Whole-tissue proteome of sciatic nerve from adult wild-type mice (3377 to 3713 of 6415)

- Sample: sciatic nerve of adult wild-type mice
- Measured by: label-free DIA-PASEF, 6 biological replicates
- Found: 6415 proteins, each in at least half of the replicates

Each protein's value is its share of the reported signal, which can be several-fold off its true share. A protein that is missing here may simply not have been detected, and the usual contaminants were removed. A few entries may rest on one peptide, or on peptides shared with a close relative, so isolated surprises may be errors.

Gns: 28 ppm; Hectd1: 28 ppm; Pbxip1: 28 ppm; Pxdn: 28 ppm; Fdxr: 28 ppm; Dhh: 28 ppm; A2m: 28 ppm; Dgke: 28 ppm; Sync: 28 ppm; Olfml3: 28 ppm; Prkacb: 28 ppm; Src: 28 ppm; Lnpep: 28 ppm; Ifi205a: 28 ppm; Snrpg: 28 ppm; Uprt: 28 ppm; Wdr91: 28 ppm; Tm9sf3: 28 ppm; Adam22: 28 ppm; Snupn: 28 ppm, found in 4 of 6; Lox: 28 ppm; Metap2: 28 ppm; Osgep: 27 ppm; Emc3: 27 ppm.
Ppp2r5a: 27 ppm; Mavs: 27 ppm; Cox7a2: 27 ppm; Wdfy2: 27 ppm; Mylk2: 27 ppm; Ptgs1: 27 ppm; Zdhhc20: 27 ppm; Ift22: 27 ppm; Scamp5: 27 ppm, found in 3 of 6; Ogt: 27 ppm; Lyve1: 27 ppm; Lrrc75a: 27 ppm; Rnf141: 27 ppm; Exoc5: 27 ppm; Plod1: 27 ppm; Ube3b: 27 ppm; Pdcd4: 27 ppm; Mtx2: 27 ppm; Mtmr7: 27 ppm; Srr: 27 ppm; Ddx42: 27 ppm; Cmtm4: 27 ppm; Sema3b: 27 ppm; Cacnb1: 27 ppm.
Sf1: 27 ppm; Sec63: 27 ppm; Trim25: 27 ppm; Esam: 27 ppm; Itsn2: 27 ppm; Eefsec: 27 ppm; Fam98a: 27 ppm; Qrich1: 27 ppm; Cc2d1a: 27 ppm; Efr3a: 27 ppm; Btf3l4: 27 ppm; Eml4: 27 ppm; Lactb: 27 ppm; Polr2h: 27 ppm; Secisbp2l: 27 ppm; Tmem119: 27 ppm; Cemip2: 27 ppm; Nlrx1: 27 ppm; Pdpr: 27 ppm; Gdpgp1: 27 ppm; Cplx2: 27 ppm; Syne3: 27 ppm; Pelo: 27 ppm; Eif2b4: 27 ppm.
Itgam: 27 ppm; Lgalsl: 27 ppm; Rpl37a: 27 ppm; Ubap2: 27 ppm; Serpina1c/Serpina1d/Serpina1e: 27 ppm, found in 4 of 6; Taok1: 27 ppm; Shc4: 27 ppm; Adcy9: 27 ppm; H2-DMa: 27 ppm; Rrm2b: 27 ppm; Trmt112: 27 ppm; Ppif: 27 ppm, found in 5 of 6; Mad2l1: 27 ppm; Csrp3: 26 ppm, found in 3 of 6; Parp1: 26 ppm; Tubgcp2: 26 ppm; Hdac2: 26 ppm; Znf207: 26 ppm; Nolc1: 26 ppm; Rhot1: 26 ppm; Cd14: 26 ppm; Bdh2: 26 ppm; Map2: 26 ppm; S100a16: 26 ppm.
Agap1: 26 ppm; Mtor: 26 ppm; Akap2: 26 ppm; Ltbp1: 26 ppm; Sult1a1: 26 ppm; Atxn2: 26 ppm; Memo1: 26 ppm; Hcls1: 26 ppm; Naa25: 26 ppm; Borcs5: 26 ppm; Mms19: 26 ppm; Lrrc1/Scrib: 26 ppm; Lamtor2: 26 ppm; Alg5: 26 ppm; Ctps2: 26 ppm; Tm9sf4: 26 ppm; Smtnl2: 26 ppm; Ntmt1: 26 ppm; Cnbp: 26 ppm; Thrap3: 26 ppm; Stam2: 26 ppm; Acp3: 26 ppm; Nfia: 26 ppm; Ranbp10: 26 ppm.
Lynx1: 26 ppm; Rpia: 26 ppm; Lsm12: 26 ppm; Mmp20: 26 ppm; Kera: 26 ppm; H2-K1: 26 ppm; Prkcq: 26 ppm; Slc12a4: 26 ppm; Pcnp: 26 ppm; Gabarapl1: 26 ppm; Scd1: 26 ppm; Enpp4: 26 ppm; Egln1: 26 ppm; Cmklr1: 26 ppm; Ctnna2: 26 ppm; Reep1: 26 ppm; Lmf1: 26 ppm; Aass: 26 ppm; Selenoo: 26 ppm; Coro2b: 26 ppm; Cisd2: 26 ppm; Bola1: 26 ppm; Tmem160: 26 ppm, found in 5 of 6; Nrbp1: 26 ppm.
Srpra: 26 ppm; Hdac3: 26 ppm; Sco1: 26 ppm; Reck: 26 ppm; Crppa: 26 ppm; Cyp27a1: 26 ppm; Thbs3: 26 ppm; Hcn4: 26 ppm; Reps2: 26 ppm; G3bp2: 26 ppm; Limk1: 26 ppm; Mtfr1l: 26 ppm; Bcap29: 25 ppm; Kif1b: 25 ppm; Lyplal1: 25 ppm; Palm2: 25 ppm; Manf: 25 ppm; Mrps35: 25 ppm; Erbin: 25 ppm; Psmb10: 25 ppm; Snrpb2: 25 ppm; Nudt14: 25 ppm; Crabp2: 25 ppm; Cdc42ep1: 25 ppm.
Skt: 25 ppm; Rab3gap1: 25 ppm; Fggy: 25 ppm; Bag2: 25 ppm; Mfsd10: 25 ppm, found in 5 of 6; Lclat1: 25 ppm; Wasf3: 25 ppm; Folh1: 25 ppm; Arhgap19: 25 ppm; Babam2: 25 ppm; Vti1a: 25 ppm; Cfdp1: 25 ppm; Lrrfip2: 25 ppm; Ctdspl: 25 ppm; Hikeshi: 25 ppm; Rfk: 25 ppm; Katnb1: 25 ppm; Sacs: 25 ppm; Pabpn1: 25 ppm, found in 5 of 6; Evl: 25 ppm; Vrk1: 25 ppm; Pnkp: 25 ppm; Ndufaf3: 25 ppm; Ecsit: 25 ppm.
Aox1: 25 ppm; Hspbp1: 25 ppm; Ggt5: 25 ppm; Pxk: 25 ppm, found in 5 of 6; Diaph2: 25 ppm; Glyr1: 25 ppm; Adamtsl4: 25 ppm; Itga5: 25 ppm; Cdc34: 25 ppm; Snx15: 25 ppm; Map4k4: 25 ppm; Fxr2: 25 ppm; Kbtbd11: 25 ppm; Naa50: 25 ppm; Cd74: 25 ppm; Gpt2: 25 ppm; Pals1: 25 ppm; Prpsap1: 25 ppm; Eif2b5: 25 ppm; Cept1: 25 ppm, found in 3 of 6; Nelfb: 25 ppm; Ilvbl: 25 ppm; Slc30a1: 25 ppm; Tm7sf3: 25 ppm.
Rhbdf1: 25 ppm; Pmpcb: 25 ppm; Dip2a: 25 ppm; Fhod1: 25 ppm; Atad3: 25 ppm; Osmr: 25 ppm; Khk: 25 ppm; Fkbp15: 25 ppm; Rps29: 24 ppm, found in 5 of 6; Ccar2: 24 ppm; Ppih: 24 ppm; Pip4p1: 24 ppm; Cfp: 24 ppm; Nfib: 24 ppm; Timp2: 24 ppm; Rnf170: 24 ppm; Acbd3: 24 ppm; Map2k7: 24 ppm; Emc7: 24 ppm; Xrn2: 24 ppm; Rac3: 24 ppm, found in 5 of 6; Preb: 24 ppm; Trim56: 24 ppm; Washc5: 24 ppm.
Nat2: 24 ppm; Ppp1r11: 24 ppm; Abhd10: 24 ppm; Exosc8: 24 ppm; Rtn4ip1: 24 ppm; Smpd3: 24 ppm; Pcyt1b: 24 ppm; Cep170b: 24 ppm; Tmem120a: 24 ppm; Pithd1: 24 ppm; Ccdc127: 24 ppm; Ggt7: 24 ppm; Clns1a: 24 ppm; Casp3: 24 ppm; Abcd3: 24 ppm; Snw1: 24 ppm; Myoz3: 24 ppm, found in 5 of 6; Fcn1: 24 ppm; Cd209d: 24 ppm; Bmp2k: 24 ppm; Ubr3: 24 ppm; Pik3c3: 24 ppm; Osbpl6: 24 ppm; Gipc1: 24 ppm.
Mfn2: 24 ppm; Kyat1: 24 ppm; Gucy1b1: 24 ppm; Itpk1: 24 ppm; Grk6: 24 ppm; Scfd2: 24 ppm; Sh3pxd2b: 24 ppm; Cyp2d11/Cyp2d26: 24 ppm; Nrcam: 24 ppm; Ctbp2: 24 ppm; Cmas: 24 ppm; Dgkh: 24 ppm; Tm9sf2: 24 ppm; Tpcn1: 24 ppm; Nudcd3: 24 ppm; Kyat3: 24 ppm; Cybc1: 24 ppm; Rprd1b: 24 ppm; Pag1: 24 ppm; Tbc1d13: 24 ppm; Evi5: 24 ppm; Creld2: 24 ppm; Clpb: 24 ppm; Armt1: 24 ppm.
Fmr1: 24 ppm; Mtnd5: 24 ppm; Mbl1: 24 ppm, found in 5 of 6; Fam98b: 24 ppm; Sort1: 24 ppm; Camsap1: 24 ppm; Gpsm1: 24 ppm; Chmp7: 24 ppm; Ptpn13: 24 ppm; Adam11: 24 ppm; Cfap20: 24 ppm; Ifit1: 24 ppm; Khnyn: 24 ppm; Daam2: 24 ppm; Oscp1: 23 ppm; Pik3r1: 23 ppm; Mtmr1: 23 ppm; Znf512: 23 ppm; Srgap3: 23 ppm; Adh7: 23 ppm; Hddc3: 23 ppm, found in 5 of 6; Rasa3: 23 ppm; Bcas3: 23 ppm; Hmbs: 23 ppm.
Sema7a: 23 ppm; Atp9a: 23 ppm; Gskip: 23 ppm; Vamp7: 23 ppm; Ampd3: 23 ppm; Endog: 23 ppm; Slain2: 23 ppm; Mapk12: 23 ppm; Abhd11: 23 ppm; Ppie: 23 ppm, found in 5 of 6; Gtpbp1: 23 ppm; Tamm41: 23 ppm; F12: 23 ppm; Mrps26: 23 ppm; Ttc5: 23 ppm; Rps6kb1: 23 ppm; Fbxo42: 23 ppm; Dmac2l: 23 ppm; Csf1r: 23 ppm; Vps51: 23 ppm; Cyp2u1: 23 ppm, found in 4 of 6; Lifr: 23 ppm; Ap3m1: 23 ppm; Rps6ka1: 23 ppm.
Hmox1: 23 ppm.